Hist2h3b Histone H3, Mus musculus

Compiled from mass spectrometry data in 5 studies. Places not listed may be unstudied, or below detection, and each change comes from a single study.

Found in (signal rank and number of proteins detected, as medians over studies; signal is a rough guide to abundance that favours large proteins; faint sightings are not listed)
- B cells  no. 1000 of 7500 (1 study)
- N9 microglia  no. 1300 of 6300 (1 study)
- NSC-34 cells  no. 1400 of 6300 (1 study)
- cortical astrocytes  no. 3000 of 6500 (1 study)
- prefrontal cortex  no. 3000 of 6200 (1 study)
- MH22a cells  no. 3300 of 6300 (1 study)

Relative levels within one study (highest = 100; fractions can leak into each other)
- kidney 100, liver 51, brain 25

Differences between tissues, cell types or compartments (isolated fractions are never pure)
- kidney vs brain [Mus musculus]: 3.9× higher (n=2)
- liver vs brain [Mus musculus]: 2× higher (n=2)